Title: fabp10a, Fatty acid-binding protein 10-A, liver basic in Danio rerio

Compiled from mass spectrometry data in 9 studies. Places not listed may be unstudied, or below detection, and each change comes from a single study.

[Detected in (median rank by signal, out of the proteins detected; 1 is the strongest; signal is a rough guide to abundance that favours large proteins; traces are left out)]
- liver  rank 8 of 3000 (2 studies, 4 to 11)
- gut  rank 57 of 480 (1 study)
- testis  rank 93 of 1100 (1 study)
- brain  rank 87 of 710 (1 study)
- larva  rank 320 of 3500 (2 studies, 150 to 500)
- atrium  rank 1300 of 5300 (1 study)
- embryo  rank 1700 of 4600 (2 studies, 640 to 2800)
- ventricle  rank 3500 of 5000 (1 study)

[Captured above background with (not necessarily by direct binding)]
- AHA-labeled (4 mM, 48 h) vs unlabeled control [BONCAT (DBCO-agarose click) pull-downs from whole zebrafish larvae]: 5.8× (n=3)
- AHA-labeled (12 h, night) vs unlabeled control [BONCAT (DBCO-agarose click) pull-downs from whole zebrafish larvae]: 5.9× (n=3)